HMGN3 – High mobility group nucleosome-binding domain-containing protein 3 in Homo sapiens (entries 1 to 205 of 410)

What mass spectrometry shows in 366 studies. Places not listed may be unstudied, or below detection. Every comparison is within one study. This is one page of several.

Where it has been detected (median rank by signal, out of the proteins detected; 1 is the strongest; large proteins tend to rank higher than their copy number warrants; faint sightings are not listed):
  HMy2.C1R cells	rank 130 of 7700 (1 study)
  stem cell-derived islets	rank 120 of 4700 (1 study)
  olfactory bulb	rank 130 of 3300 (1 study)
  Huh7 xenograft tumor (Homo sapiens with Mus musculus)	rank 230 of 4400 (1 study)
  telencephalic organoids	rank 280 of 5900 (1 study)
  iPSC-derived myoblasts	rank 290 of 5700 (1 study)
  double-positive cells	rank 320 of 5800 (1 study)
  UT-7 cells	rank 330 of 5900 (1 study)
  neurons	rank 330 of 5800 (1 study)
  Mono-Mac-6 cells	rank 360 of 6000 (1 study)
  neural stem cell spheroids	rank 240 of 2600 (1 study)
  HEL92.1.7 cells	rank 430 of 5800 (1 study)
  EBC-1 cells	rank 480 of 7100 (1 study)
  RS4;11 cells	rank 450 of 5800 (1 study)
  metastatic pancreatic ductal adenocarcinoma tumor	rank 490 of 7000 (1 study)
  iPSC-derived cardiac cells	rank 490 of 6800 (1 study)
  KG-1a cells	rank 460 of 6000 (1 study)
  DAOY cells	rank 520 of 7000 (1 study)
  NB4 cells	rank 490 of 6000 (1 study)
  SET-2 cells	rank 500 of 5900 (1 study)
  SIG-M5 cells	rank 510 of 5800 (1 study)
  MM6 cells	rank 520 of 5900 (1 study)
  KG-1 cells	rank 560 of 6000 (1 study)
  PL-21 cells	rank 570 of 5700 (1 study)
  colon	rank 330 of 1900 (3 studies, 43 to 4600)
  glioma stem cells	rank 740 of 8500 (2 studies, 630 to 860)
  iPSC-derived retinal pigment epithelium	rank 720 of 7600 (1 study)
  PLB-985 cells	rank 650 of 5900 (1 study)
  umbilical vein endothelial cells	rank 370 of 1800 (2 studies, 240 to 490)
  brainstem	rank 560 of 4000 (1 study)
  IMR-90 cells	rank 820 of 8500 (1 study)
  ME-1 cells	rank 680 of 5800 (1 study)
  JJN-3 cells	rank 840 of 8400 (1 study)
  OCI-AML5 cells	rank 710 of 5900 (1 study)
  GAMG cells	rank 820 of 7400 (1 study)
  patient-derived glioblastoma cells	rank 640 of 4100 (1 study)
  EOL-1 cells	rank 770 of 5900 (1 study)
  SKM-1 cells	rank 780 of 6000 (1 study)
  intestine	rank 480 of 2200 (1 study)
  T-ALL cells	rank 920 of 7500 (1 study)
  MCF10A cells	rank 910 of 7200 (3 studies, 890 to 1800)
  KMS-34 cells	rank 750 of 4700 (1 study)
  Expi293F cells	rank 640 of 3400 (1 study)
  OCI-AML2 cells	rank 730 of 4400 (2 studies, 450 to 1000)
  SK-N-BE(2) cells	rank 710 of 3800 (1 study)
  SD-1 cells	rank 880 of 5700 (1 study)
  interventricular septum	rank 880 of 5400 (1 study)
  MV4-11 cells	rank 800 of 4200 (2 studies, 450 to 1100)
  ML-2 cells	rank 940 of 5800 (1 study)
  air-liquid interface bronchial epithelial cultures (Homo sapiens with Rhinovirus C)	rank 550 of 1900 (1 study)
  NCI-H929 cells	rank 1200 of 8500 (1 study)
  embryonic stem cells	rank 1200 of 9000 (3 studies, 1000 to 1400)
  OVCAR-8 cells	rank 1100 of 6600 (1 study)
  SKOV3-IP1 cells	rank 1000 of 6300 (1 study)
  Kasumi-1 cells	rank 860 of 4200 (3 studies, 470 to 1600)
  OCI-AML3 cells	rank 940 of 4500 (2 studies, 560 to 1300)
  VCaP cells	rank 1200 of 7100 (1 study)
  bone marrow plasma cells	rank 1000 of 4900 (2 studies, 140 to 1900)
  HEL cells	rank 1100 of 5500 (1 study)
  KCNR cells	rank 1500 of 8700 (1 study)
  cholangiocytes	rank 1400 of 7500 (1 study)
  PANC-1 and stellate cell co-culture	rank 760 of 2200 (1 study)
  143B cells	rank 1100 of 4500 (1 study)
  iPSC-derived cardioids	rank 1100 of 4600 (1 study)
  MCF7-TR cells	rank 600 of 1300 (1 study)
  SEM cells	rank 1500 of 8100 (1 study)
  iPSC-derived neural cells	rank 1500 of 8300 (1 study)
  ovarian tumor	rank 1500 of 8100 (2 studies, 750 to 2300)
  2102Ep cells	rank 1000 of 3200 (1 study)
  HaCaT cells	rank 1200 of 4100 (4 studies, 500 to 1700)
  MM.1S cells	rank 1400 of 5900 (5 studies, 320 to 4800)
  CHME3 cells	rank 1200 of 3800 (1 study)
  cerebellum	rank 1100 of 3500 (2 studies, 200 to 2100)
  AML blasts	rank 1400 of 5000 (1 study)
  nasal epithelium ALI culture	rank 1300 of 4300 (1 study)
  pancreatic stellate cells	rank 630 of 1000 (1 study)
  embryoid bodies	rank 1700 of 7200 (1 study)
  nasal epithelium ALI culture (Homo sapiens with Severe acute respiratory syndrome coronavirus 2)	rank 1300 of 4300 (1 study)
  skeletal muscle	rank 1200 of 3200 (3 studies, 460 to 2200)
  tumor	rank 1600 of 6200 (1 study)
  T-REx-293 cells	rank 2000 of 8900 (1 study)
  dermal fibroblasts	rank 1600 of 5800 (4 studies, 1300 to 2000)
  astrocytes (Homo sapiens with Severe acute respiratory syndrome coronavirus 2)	rank 1600 of 5600 (1 study)
  pancreatic neuroendocrine neoplasm	rank 1800 of 7000 (1 study)
  astrocytes (Homo sapiens with Human immunodeficiency virus 1 with Severe acute respiratory syndrome coronavirus 2)	rank 1600 of 5600 (1 study)
  NLF cells	rank 1300 of 3600 (1 study)
  iPSC-derived cardiomyocytes	rank 1800 of 6300 (4 studies, 53 to 4200)
  MAST109 cells	rank 2100 of 8700 (1 study)
  breast	rank 1700 of 5900 (1 study)
  RKO cells	rank 1900 of 7100 (4 studies, 1200 to 4300)
  mammary xenograft tumor (Homo sapiens with Mus musculus)	rank 2100 of 8100 (1 study)
  BE(2)-C cells	rank 2000 of 7400 (1 study)
  perirhinal cortex	rank 1600 of 4900 (1 study)
  Huh7 cells	rank 2000 of 7600 (5 studies, 420 to 3300)
  cardiac organoids	rank 1700 of 5100 (2 studies, 1600 to 1800)
  proximal tubular epithelial cells	rank 1900 of 6400 (1 study)
  HEK293 cells	rank 2000 of 7100 (15 studies, middle half 920 to 3200)
  MDA-MB-468 cells	rank 1700 of 5000 (2 studies, 1500 to 1800)
  PANC-1 cells	rank 1500 of 4100 (4 studies, 830 to 3900)
  MCF7 cells	rank 2100 of 7800 (8 studies, middle half 920 to 4100)
  Caco-2 cells	rank 1800 of 5800 (2 studies, 1100 to 2500)
  THP-1 cells	rank 1900 of 6100 (7 studies, 310 to 3500)
  peripheral blood leukocytes	rank 1600 of 4100 (1 study)
  esophagus	rank 1600 of 4100 (2 studies, 250 to 3000)
  naive T cells	rank 1900 of 5400 (1 study)
  HaCaT cells (Homo sapiens with Human alphaherpesvirus 1)	rank 1900 of 5800 (1 study)
  SW480 and SW620 cells	rank 1600 of 3700 (1 study)
  cerebral cortex	rank 2000 of 5600 (1 study)
  iPSC-derived astrocytes (Homo sapiens with JC polyomavirus)	rank 2300 of 7600 (1 study)
  retinal pigment epithelium	rank 2200 of 7100 (1 study)
  NCI-H660 cells	rank 2600 of 9500 (1 study)
  SH-SY5Y cells	rank 2300 of 7300 (10 studies, middle half 1700 to 3400)
  SW48 cells	rank 1600 of 3400 (1 study)
  A549 cells (Homo sapiens with Influenza A virus)	rank 2600 of 8600 (1 study)
  HEK293T cells	rank 2100 of 5700 (13 studies, middle half 1100 to 3300)
  Calu-3 cells	rank 2400 of 7400 (1 study)
  K029A cells	rank 2200 of 6300 (1 study)
  BxPC-3 cells	rank 1400 of 2400 (1 study)
  astrocytes	rank 2100 of 5600 (1 study)
  thymus	rank 1600 of 3100 (1 study)
  Mast97 cells	rank 2700 of 8700 (1 study)
  hippocampus	rank 2100 of 5300 (1 study)
  RCC4 cells	rank 2300 of 6300 (1 study)
  bronchoalveolar lavage fluid	rank 1300 of 2000 (1 study)
  Huh7 cells (Homo sapiens with MERS coronavirus)	rank 2400 of 6900 (1 study)
  fibroblasts	rank 2400 of 6800 (1 study)
  NBL-S cells	rank 1800 of 3900 (1 study)
  HepG2 cells	rank 2600 of 7800 (6 studies, 540 to 4400)
  SK-N-SH cells (Homo sapiens with Severe acute respiratory syndrome coronavirus 2)	rank 2100 of 4600 (1 study)
  memory T cells	rank 2200 of 5500 (1 study)
  CA1 region of hippocampus	rank 2200 of 5300 (1 study)
  HPDE cells	rank 1500 of 2500 (1 study)
  entorhinal cortex	rank 2100 of 4800 (1 study)
  THP-1 macrophages	rank 2300 of 5500 (3 studies, 1000 to 4200)
  soleus muscle	rank 2300 of 5800 (1 study)
  HT-1080 cells	rank 2900 of 8900 (1 study)
  K562 cells	rank 2600 of 7100 (7 studies, 120 to 3900)
  iPSC-derived neuronal cells	rank 2700 of 7600 (1 study)
  lung tumor	rank 2600 of 6800 (2 studies, 2100 to 3000)
  microglia	rank 2700 of 7200 (1 study)
  Caco-2 cells (Homo sapiens with Severe acute respiratory syndrome coronavirus 2)	rank 2500 of 6100 (2 studies, 2400 to 2600)
  HPAC cells	rank 1600 of 2400 (1 study)
  Hs 578T cells	rank 2400 of 5800 (1 study)
  cancer cell lines	rank 2700 of 7300 (1 study)
  MEG-01 cells	rank 2700 of 7300 (2 studies, 530 to 4900)
  mammary epithelial and breast cancer cell lines	rank 2100 of 4300 (1 study)
  T2 cells	rank 2200 of 4700 (1 study)
  skin-derived mast cells	rank 2100 of 4100 (1 study)
  iPSC-derived dopaminergic neurons	rank 3100 of 8800 (1 study)
  Ishikawa cells	rank 2700 of 6800 (1 study)
  KBM-7 cells	rank 2900 of 7500 (1 study)
  gastric cancer cell lines	rank 2900 of 7500 (1 study)
  HCT116 cells	rank 2600 of 5900 (9 studies, middle half 1700 to 4000)
  KM12 cells	rank 2200 of 4300 (1 study)
  Capan-2 cells	rank 1700 of 2400 (1 study)
  kidney cortex	rank 2700 of 6200 (1 study)
  fibroblasts (Homo sapiens with Human betaherpesvirus 5)	rank 2800 of 6900 (1 study)
  MOLT-4 cells	rank 2500 of 5600 (2 studies, 1900 to 3200)
  cerebral organoids	rank 2700 of 6500 (4 studies, 1800 to 4800)
  induced pluripotent stem cells	rank 2800 of 6700 (5 studies, 390 to 4500)
  glioblastoma cells	rank 2100 of 3600 (3 studies, 1400 to 5500)
  MEL202 R625G-DEG cells	rank 3000 of 7900 (1 study)
  right atrium	rank 2500 of 5200 (2 studies, 1600 to 3400)
  lung	rank 3400 of 9800 (2 studies, 2100 to 4700)
  pericytes (Homo sapiens with Severe acute respiratory syndrome coronavirus 2)	rank 2800 of 6500 (1 study)
  pericytes (Homo sapiens with Human immunodeficiency virus 1 with Severe acute respiratory syndrome coronavirus 2)	rank 2800 of 6500 (1 study)
  LS174T cells	rank 2100 of 3500 (1 study)
  HT-29 cells	rank 2900 of 6800 (3 studies, 1800 to 3000)
  synovial membrane	rank 3000 of 7000 (1 study)
  ovarian clear cell carcinoma cells	rank 2800 of 6100 (1 study)
  A375 cells	rank 2800 of 6200 (3 studies, 2000 to 3400)
  fibroblasts (Homo sapiens with human cytomegalovirus)	rank 2900 of 6600 (1 study)
  451Lu cells	rank 2300 of 4000 (1 study)
  NCI-H2030 cells	rank 2900 of 6500 (2 studies, 1100 to 4700)
  SW620 cells	rank 2700 of 5700 (2 studies, 1800 to 3600)
  liver	rank 3000 of 6600 (4 studies, 1400 to 4600)
  A549 cells (Homo sapiens with Human adenovirus C serotype 5)	rank 2800 of 5600 (1 study)
  SUM159PT cells	rank 3000 of 6400 (2 studies, 2900 to 3000)
  prefrontal cortex	rank 2700 of 5100 (2 studies, 620 to 4700)
  PNT1A cells	rank 2700 of 5300 (1 study)
  ARPE-19 cells	rank 3400 of 8300 (1 study)
  monocytes	rank 2200 of 3400 (1 study)
  OMM2.5 cells	rank 2200 of 3400 (1 study)
  low-grade serous ovarian carcinoma cell lines	rank 2800 of 5500 (1 study)
  SW480 cells	rank 3400 of 7900 (3 studies, 1500 to 3400)
  MDA-MB-231 cells	rank 3100 of 6600 (5 studies, 830 to 6200)
  CD34+ bone marrow cells	rank 2500 of 4100 (1 study)
  Huh7 cells (Homo sapiens with Severe acute respiratory syndrome coronavirus 2)	rank 3000 of 5900 (2 studies, 2600 to 3300)
  A549 cells (Homo sapiens with Severe acute respiratory syndrome coronavirus 2)	rank 3000 of 6000 (2 studies, 2400 to 3500)
  SNU-C5 cells (Homo sapiens with Escherichia coli)	rank 3700 of 9100 (1 study)
  A549 cells	rank 3100 of 6200 (11 studies, middle half 1600 to 3500)
  left ventricle	rank 2600 of 4400 (2 studies, 2400 to 2800)
  HFFF-TERT fibroblasts (Homo sapiens with Human betaherpesvirus 5)	rank 3300 of 7000 (2 studies, 2600 to 4000)
  SNU-C5 cells	rank 3500 of 8000 (1 study)
  22Rv1 cells	rank 2800 of 5100 (2 studies, 2500 to 3200)
  HAP1 cells	rank 3400 of 7200 (6 studies, 1000 to 4200)
  midbrain organoids	rank 3300 of 6300 (1 study)
  GP2d cells	rank 3300 of 6200 (1 study)
  HFFF-TERT fibroblasts (Homo sapiens with Vaccinia virus)	rank 3500 of 6900 (2 studies, 3100 to 3900)
  HFFF-TERT fibroblasts	rank 3500 of 6900 (2 studies, 3300 to 3700)
  HFFF-TERT fibroblasts (Homo sapiens with human cytomegalovirus)	rank 3200 of 5800 (1 study)
  TIG-3 cells	rank 3400 of 6700 (1 study)
  293T cells (Homo sapiens with Severe acute respiratory syndrome coronavirus 2)	rank 3700 of 7600 (1 study)
  Calu-3 cells (Homo sapiens with Severe acute respiratory syndrome coronavirus 2)	rank 3600 of 7400 (2 studies, 2800 to 4500)
  A431 cells	rank 3800 of 7900 (1 study)